== CHLRE_07g330700v5 Cilia- and flagella-associated protein 91 in Chlamydomonas reinhardtii ==

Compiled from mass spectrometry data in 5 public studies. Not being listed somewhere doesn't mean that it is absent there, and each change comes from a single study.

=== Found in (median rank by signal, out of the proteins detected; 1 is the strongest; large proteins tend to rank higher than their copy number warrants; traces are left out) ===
cultured cells; rank 3100 of 7100 (3 studies, 760 to 5200)

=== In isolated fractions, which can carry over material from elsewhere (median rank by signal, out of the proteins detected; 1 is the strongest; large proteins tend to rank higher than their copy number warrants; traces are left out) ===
cultured cells, cilia; rank 100 of 820 (1 study)
cilia; rank 270 of 1100 (1 study)